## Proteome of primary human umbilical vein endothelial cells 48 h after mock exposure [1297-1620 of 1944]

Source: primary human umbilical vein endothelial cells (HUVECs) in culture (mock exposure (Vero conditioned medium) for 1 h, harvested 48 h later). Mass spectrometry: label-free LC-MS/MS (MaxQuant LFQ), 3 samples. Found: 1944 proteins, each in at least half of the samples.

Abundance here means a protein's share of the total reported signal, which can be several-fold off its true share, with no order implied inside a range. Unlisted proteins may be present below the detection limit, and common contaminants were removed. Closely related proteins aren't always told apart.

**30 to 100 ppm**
- ABCF1 – ATP-binding cassette sub-family F member 1
- ACADVL – Very long-chain specific acyl-CoA dehydrogenase, mitochondrial
- ADIRF – Adipogenesis regulatory factor
- ADPRS – ADP-ribosylhydrolase ARH3
- AGPS – Alkyldihydroxyacetonephosphate synthase, peroxisomal
- AIFM1 – Apoptosis-inducing factor 1, mitochondrial
- AIP – AH receptor-interacting protein
- AKT1 – RAC-alpha serine/threonine-protein kinase
- ALDH1B1 – Aldehyde dehydrogenase X, mitochondrial
- AP2M1 – AP-2 complex subunit mu
- AP3B1 – AP-3 complex subunit beta-1
- AP3S1 – AP-3 complex subunit sigma-1
- APP – Amyloid-beta precursor protein
- APPL1 – DCC-interacting protein 13-alpha
- ARFGAP3 – ADP-ribosylation factor GTPase-activating protein 3
- ARHGAP18 – Rho GTPase-activating protein 18
- ARHGEF1 – Rho guanine nucleotide exchange factor 1
- ARL1 – ADP-ribosylation factor-like protein 1
- ARL8B – ADP-ribosylation factor-like protein 8B
- ATP5F1D – ATP synthase F(1) complex subunit delta, mitochondrial
- ATP5MG – ATP synthase F(0) complex subunit g, mitochondrial
- BCAP29 – B-cell receptor-associated protein 29
- BCAS2 – Pre-mRNA-splicing factor SPF27
- BCCIP – BRCA2 and CDKN1A-interacting protein
- BID – BH3-interacting domain death agonist
- BLVRB – Flavin reductase (NADPH)
- BMX – Cytoplasmic tyrosine-protein kinase BMX
- BOP1 – Ribosome biogenesis protein BOP1
- BZW2 – eIF5-mimic protein 1
- CAB39 – Calcium-binding protein 39
- CARHSP1 – Calcium-regulated heat-stable protein 1
- CCDC47 – PAT complex subunit CCDC47
- CCDC86 – Coiled-coil domain-containing protein 86
- CD2AP – CD2-associated protein
- CDH13 – Cadherin-13
- CFDP1 – Craniofacial development protein 1
- CHMP4A – Charged multivesicular body protein 4a
- CHMP5 – Charged multivesicular body protein 5
- CLEC14A – C-type lectin domain family 14 member A
- CLIP1 – CAP-Gly domain-containing linker protein 1
- CLPX – ATP-dependent clpX-like chaperone, mitochondrial
- COL5A1 – Collagen alpha-1(V) chain
- COPS5 – COP9 signalosome complex subunit 5
- COPS6 – COP9 signalosome complex subunit 6
- CORO7 – Coronin-7
- CPSF7 – Cleavage and polyadenylation specificity factor subunit 7
- CRIM1 – Cysteine-rich motor neuron 1 protein
- CRTAP – Cartilage-associated protein
- CTBP2 – C-terminal-binding protein 2
- CUL1 – Cullin-1
- CYRIB – CYFIP-related Rac1 interactor B
- CZIB – CXXC motif containing zinc binding protein
- DAP3 – Small ribosomal subunit protein mS29
- DARS2 – Aspartate--tRNA ligase, mitochondrial
- DDX18 – ATP-dependent RNA helicase DDX18
- DDX19B – ATP-dependent RNA helicase DDX19B
- DDX46 – Probable ATP-dependent RNA helicase DDX46
- DLAT – Dihydrolipoyllysine-residue acetyltransferase component of pyruvate dehydrogenase complex, mitochondrial
- DNAJC7 – DnaJ homolog subfamily C member 7
- DNMBP – Dynamin-binding protein
- DRG1 – Developmentally-regulated GTP-binding protein 1
- DUT – Deoxyuridine 5'-triphosphate nucleotidohydrolase, mitochondrial
- EDC4 – Enhancer of mRNA-decapping protein 4
- EIF2AK2 – Interferon-induced, double-stranded RNA-activated protein kinase
- EIF2B3 – Translation initiation factor eIF2B subunit gamma
- EIF3M – Eukaryotic translation initiation factor 3 subunit M
- ELOVL1 – Very long chain fatty acid elongase 1
- EMG1 – Ribosomal RNA small subunit methyltransferase NEP1
- ENAH – Protein enabled homolog
- EPHA2 – Ephrin type-A receptor 2
- EPS15L1 – Epidermal growth factor receptor substrate 15-like 1
- ERAP1 – Endoplasmic reticulum aminopeptidase 1
- ERC1 – ELKS/Rab6-interacting/CAST family member 1
- ETHE1 – Persulfide dioxygenase ETHE1, mitochondrial
- EXOC8 – Exocyst complex component 8
- FAHD1 – Oxaloacetate tautomerase FAHD1, mitochondrial
- FAM114A2 – Protein FAM114A2
- FDXR – NADPH:adrenodoxin oxidoreductase, mitochondrial
- FEN1 – Flap endonuclease 1
- FERMT3 – Fermitin family homolog 3
- FHL3 – Four and a half LIM domains protein 3
- FKBP11 – Peptidyl-prolyl cis-trans isomerase FKBP11
- FKBP8 – Peptidyl-prolyl cis-trans isomerase FKBP8
- FSTL1 – Follistatin-related protein 1
- GALE – UDP-glucose 4-epimerase
- GALNT1 – Polypeptide N-acetylgalactosaminyltransferase 1
- GIGYF2 – GRB10-interacting GYF protein 2
- GIMAP1 – GTPase IMAP family member 1
- GLB1 – Beta-galactosidase
- GLRX5 – Glutaredoxin-related protein 5, mitochondrial
- GMFB – Glia maturation factor beta
- GMPPB – Mannose-1-phosphate guanylyltransferase catalytic subunit beta
- GNS – N-acetylglucosamine-6-sulfatase
- GORASP2 – Golgi reassembly-stacking protein 2
- GPS1 – COP9 signalosome complex subunit 1
- GRN – Progranulin
- GTF2E1 – General transcription factor IIE subunit 1
- H1-1 – Histone H1.1
- HADH – Hydroxyacyl-coenzyme A dehydrogenase, mitochondrial
- HEBP2 – Heme-binding protein 2
- HINT2 – Adenosine 5'-monophosphoramidase HINT2
- HLA-C – HLA class I histocompatibility antigen, C alpha chain
- HMGCS1 – Hydroxymethylglutaryl-CoA synthase, cytoplasmic
- HPCAL1/HPCA – Hippocalcin-like protein 1
- HSP90AA4P – Putative heat shock protein HSP 90-alpha A4
- HSPA2 – Heat shock-related 70 kDa protein 2
- HYPK – Huntingtin-interacting protein K
- IARS2 – Isoleucine--tRNA ligase, mitochondrial
- IDH3G – Isocitrate dehydrogenase [NAD] subunit gamma, mitochondrial
- IRF2BP2 – Interferon regulatory factor 2-binding protein 2
- KRT18 – Keratin, type I cytoskeletal 18
- LSM14A – Protein LSM14 homolog A
- MAT2B – Methionine adenosyltransferase 2 subunit beta
- MCFD2 – Multiple coagulation factor deficiency protein 2
- MCM2 – DNA replication licensing factor MCM2
- MCM4 – DNA replication licensing factor MCM4
- MCTS1 – Malignant T-cell-amplified sequence 1
- MDK – Midkine
- ME1 – NADP-dependent malic enzyme
- ME2 – NAD-dependent malic enzyme, mitochondrial
- MPI – Mannose-6-phosphate isomerase
- MRPL37 – Large ribosomal subunit protein mL37
- MRPS22 – Small ribosomal subunit protein mS22
- MT-CO2 – Cytochrome c oxidase subunit 2
- MVD – Diphosphomevalonate decarboxylase
- MYO1E – Unconventional myosin-Ie
- MYO6 – Unconventional myosin-VI
- NAE1 – NEDD8-activating enzyme E1 regulatory subunit
- NAT10 – RNA cytidine acetyltransferase
- NCBP1 – Nuclear cap-binding protein subunit 1
- NCKAP1 – Nck-associated protein 1
- NDRG1 – Protein NDRG1
- NDUFA5 – NADH dehydrogenase [ubiquinone] 1 alpha subcomplex subunit 5
- NDUFA7 – NADH dehydrogenase [ubiquinone] 1 alpha subcomplex subunit 7
- NDUFAF2 – NADH dehydrogenase [ubiquinone] 1 alpha subcomplex assembly factor 2
- NDUFB10 – NADH dehydrogenase [ubiquinone] 1 beta subcomplex subunit 10
- NDUFS1 – NADH-ubiquinone oxidoreductase 75 kDa subunit, mitochondrial
- NDUFS2 – NADH dehydrogenase [ubiquinone] iron-sulfur protein 2, mitochondrial
- NDUFV1 – NADH dehydrogenase [ubiquinone] flavoprotein 1, mitochondrial
- NFKB1 – Nuclear factor NF-kappa-B p105 subunit
- NHERF1 – Na(+)/H(+) exchange regulatory cofactor NHE-RF1
- NHERF2 – Na(+)/H(+) exchange regulatory cofactor NHE-RF2
- NHP2 – H/ACA ribonucleoprotein complex subunit 2
- NOP10 – H/ACA ribonucleoprotein complex subunit 3
- NPLOC4 – Nuclear protein localization protein 4 homolog
- NRBP1 – Nuclear receptor-binding protein
- NSDHL – Sterol-4-alpha-carboxylate 3-dehydrogenase, decarboxylating
- NSF – Vesicle-fusing ATPase
- NSUN2 – RNA cytosine C(5)-methyltransferase NSUN2
- NUDCD1 – NudC domain-containing protein 1
- NUDT21 – Cleavage and polyadenylation specificity factor subunit 5
- NUFIP2 – FMR1-interacting protein NUFIP2
- NUP153 – Nuclear pore complex protein Nup153
- NUP155 – Nuclear pore complex protein Nup155
- NUP214 – Nuclear pore complex protein Nup214
- NUP43 – Nucleoporin Nup43
- NUP62 – Nuclear pore glycoprotein p62
- NXN – Nucleoredoxin
- OPA1 – Dynamin-like GTPase OPA1, mitochondrial
- P3H3 – Prolyl 3-hydroxylase 3
- P4HA1 – Prolyl 4-hydroxylase subunit alpha-1
- PALLD – Palladin
- PARVA – Alpha-parvin
- PCDH1 – Protocadherin-1
- PCYT1A – Choline-phosphate cytidylyltransferase A
- PDCD6 – Programmed cell death protein 6
- PFDN4 – Prefoldin subunit 4
- PFDN6 – Prefoldin subunit 6
- PHF5A – PHD finger-like domain-containing protein 5A
- PLXND1 – Plexin-D1
- PMPCA – Mitochondrial-processing peptidase subunit alpha
- PON2 – Serum paraoxonase/arylesterase 2
- PPA2 – Inorganic pyrophosphatase 2, mitochondrial
- PPP1R18 – Phostensin
- PPP5C – Serine/threonine-protein phosphatase 5
- PREP – Prolyl endopeptidase
- PRKACA – cAMP-dependent protein kinase catalytic subunit alpha
- PRKAR1A – cAMP-dependent protein kinase type I-alpha regulatory subunit
- PRPF40A – Pre-mRNA-processing factor 40 homolog A
- PRRC2A – Protein PRRC2A
- PSMD5 – 26S proteasome non-ATPase regulatory subunit 5
- PSMD8 – 26S proteasome non-ATPase regulatory subunit 8
- PSME3 – Proteasome activator complex subunit 3
- PSMF1 – Proteasome inhibitor PI31 subunit
- PSMG1 – Proteasome assembly chaperone 1
- PTK2 – Focal adhesion kinase 1
- PTPN11 – Tyrosine-protein phosphatase non-receptor type 11
- PXDN – Peroxidasin homolog
- PYGL – Glycogen phosphorylase, liver form
- PYM1 – Partner of Y14 and mago
- Q6ZSR9 – Uncharacterized protein FLJ45252
- RAB11FIP5 – Rab11 family-interacting protein 5
- RAB6A/RAB6B – Ras-related protein Rab-6A
- RAC2 – Ras-related C3 botulinum toxin substrate 2
- RAP1A – Ras-related protein Rap-1A
- RBX1 – E3 ubiquitin-protein ligase RBX1
- RHOC – Rho-related GTP-binding protein RhoC
- ROCK2 – Rho-associated protein kinase 2
- RPA1 – Replication protein A 70 kDa DNA-binding subunit
- RPL37A – Large ribosomal subunit protein eL43
- RPRD1B – Regulation of nuclear pre-mRNA domain-containing protein 1B
- RSU1 – Ras suppressor protein 1
- RUFY1 – RUN and FYVE domain-containing protein 1
- SCAMP3 – Secretory carrier-associated membrane protein 3
- SDF2L1 – Stromal cell-derived factor 2-like protein 1
- SDHB – Succinate dehydrogenase [ubiquinone] iron-sulfur subunit, mitochondrial
- SEC16A – Protein transport protein Sec16A
- SEPHS1 – Selenide, water dikinase 1
- SEPTIN8 – Septin-8
- SGTA – Small glutamine-rich tetratricopeptide repeat-containing protein alpha
- SH3PXD2B – SH3 and PX domain-containing protein 2B
- SHC1 – SHC-transforming protein 1
- SKIC8 – Superkiller complex protein 8
- SLC25A1 – Tricarboxylate transport protein, mitochondrial
- SLIRP – SRA stem-loop-interacting RNA-binding protein, mitochondrial
- SMARCC2 – SWI/SNF complex subunit SMARCC2
- SMS – Spermine synthase
- SNRNP40 – U5 small nuclear ribonucleoprotein 40 kDa protein
- SNRPF – Small nuclear ribonucleoprotein F
- SNU13 – NHP2-like protein 1
- SNW1 – SNW domain-containing protein 1
- SORBS3 – Vinexin
- SPAG9 – C-Jun-amino-terminal kinase-interacting protein 4
- SPC24 – Kinetochore protein Spc24
- SQOR – Sulfide:quinone oxidoreductase, mitochondrial
- SRP54 – Signal recognition particle subunit SRP54
- SRSF10 – Serine/arginine-rich splicing factor 10
- SSR4 – Translocon-associated protein subunit delta
- STAB1 – Stabilin-1
- STAM – Signal transducing adapter molecule 1
- STT3A – Dolichyl-diphosphooligosaccharide--protein glycosyltransferase subunit STT3A
- SUCLG1 – Succinate--CoA ligase [ADP/GDP-forming] subunit alpha, mitochondrial
- SUCLG2 – Succinate--CoA ligase [GDP-forming] subunit beta, mitochondrial
- SYAP1 – Synapse-associated protein 1
- TFG – Protein TFG
- TFRC – Transferrin receptor protein 1
- THUMPD1 – THUMP domain-containing protein 1
- THYN1 – Thymocyte nuclear protein 1
- TIGAR – Fructose-2,6-bisphosphatase TIGAR
- TIMM8B – Mitochondrial import inner membrane translocase subunit Tim8 B
- TMED2 – Transmembrane emp24 domain-containing protein 2
- TMEM43 – Transmembrane protein 43
- TMX1 – Thioredoxin-related transmembrane protein 1
- TOP2B – DNA topoisomerase 2-beta
- TP53BP1 – TP53-binding protein 1
- TP53I3 – Quinone oxidoreductase PIG3
- TPP1 – Tripeptidyl-peptidase 1
- TPP2 – Tripeptidyl-peptidase 2
- TRAM1 – Translocating chain-associated membrane protein 1
- TRMT10C – tRNA methyltransferase 10 homolog C
- TSPO – Translocator protein
- TXN2 – Thioredoxin, mitochondrial
- TYMS – Thymidylate synthase
- UBA3 – NEDD8-activating enzyme E1 catalytic subunit
- UBAP2 – Ubiquitin-associated protein 2
- UBE2K – Ubiquitin-conjugating enzyme E2 K
- UBQLN2 – Ubiquilin-2
- UBTF – Nucleolar transcription factor 1
- UBXN1 – UBX domain-containing protein 1
- USP39 – Ubiquitin carboxyl-terminal hydrolase 39
- VAMP5 – Vesicle-associated membrane protein 5
- VAPB – Vesicle-associated membrane protein-associated protein B/C
- VPS4B – Vacuolar protein sorting-associated protein 4B
- WASF2 – Actin-binding protein WASF2
- WASHC2A/WASHC2C – WASH complex subunit 2A
- YTHDF3 – YTH domain-containing family protein 3
- ZFR – Zinc finger RNA-binding protein
- ZPR1 – Zinc finger protein ZPR1

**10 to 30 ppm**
- ABLIM1 – Actin-binding LIM protein 1
- ACE – Angiotensin-converting enzyme
- ACOT9 – Acyl-coenzyme A thioesterase 9, mitochondrial
- AHCYL1/AHCYL2 – S-adenosylhomocysteine hydrolase-like protein 1
- AK3 – GTP:AMP phosphotransferase AK3, mitochondrial
- BGN – Biglycan
- CBFB – Core-binding factor subunit beta
- CBX1 – Chromobox protein homolog 1
- CHD4 – Chromodomain-helicase-DNA-binding protein 4
- CMAS – N-acylneuraminate cytidylyltransferase
- COX17 – Cytochrome c oxidase copper chaperone
- CPOX – Oxygen-dependent coproporphyrinogen-III oxidase, mitochondrial
- ENSA – Alpha-endosulfine
- EPN1 – Epsin-1
- ERG – Transcriptional regulator ERG
- FAM98A – Protein FAM98A
- FNTA – Protein farnesyltransferase/geranylgeranyltransferase type-1 subunit alpha
- FTSJ3 – pre-rRNA 2'-O-ribose RNA methyltransferase FTSJ3
- HAGH – Hydroxyacylglutathione hydrolase, mitochondrial
- HDAC2 – Histone deacetylase 2
- HIBADH – 3-hydroxyisobutyrate dehydrogenase, mitochondrial
- HSBP1 – Heat shock factor-binding protein 1
- IDI1 – Isopentenyl-diphosphate Delta-isomerase 1
- IMPA1 – Inositol monophosphatase 1
- LIMS4/LIMS3 – LIM and senescent cell antigen-like-containing domain protein 4
- LSM1 – U6 snRNA-associated Sm-like protein LSm1
- MFAP1 – Microfibrillar-associated protein 1
- MKI67 – Proliferation marker protein Ki-67
- MRPS34 – Small ribosomal subunit protein mS34
- MRPS9 – Small ribosomal subunit protein uS9m
- MYO1D – Unconventional myosin-Id
- NDUFB9 – NADH dehydrogenase [ubiquinone] 1 beta subcomplex subunit 9
- NUBP2 – Cytosolic Fe-S cluster assembly factor NUBP2
- NUCKS1 – Nuclear ubiquitous casein and cyclin-dependent kinase substrate 1
- OXSR1 – Serine/threonine-protein kinase OSR1
- PRPF31 – U4/U6 small nuclear ribonucleoprotein Prp31
- PTPRF – Receptor-type tyrosine-protein phosphatase F
- PTRH2 – Peptidyl-tRNA hydrolase 2, mitochondrial
- PTRHD1 – Putative peptidyl-tRNA hydrolase PTRHD1
- PUS7 – Pseudouridylate synthase 7 homolog
- PWP1 – Periodic tryptophan protein 1 homolog
- PYCARD – Apoptosis-associated speck-like protein containing a CARD
- RAD50 – DNA repair protein RAD50
- RBM12 – RNA-binding protein 12
- RPS4Y1 – Small ribosomal subunit protein eS4, Y isoform 1
- SDF2 – Stromal cell-derived factor 2
- SF3B6 – Splicing factor 3B subunit 6
- SMNDC1 – Survival of motor neuron-related-splicing factor 30
- SNRPG/SNRPGP15 – Small nuclear ribonucleoprotein G
- SNTB2 – Beta-2-syntrophin
- TNPO3 – Transportin-3
- TOM1 – Target of Myb1 membrane trafficking protein
- TUBG1/TUBG2 – Tubulin gamma-1 chain
- UBE2D2/UBE2D3 – Ubiquitin-conjugating enzyme E2 D2
- USP7 – Ubiquitin carboxyl-terminal hydrolase 7
- WDR43 – WD repeat-containing protein 43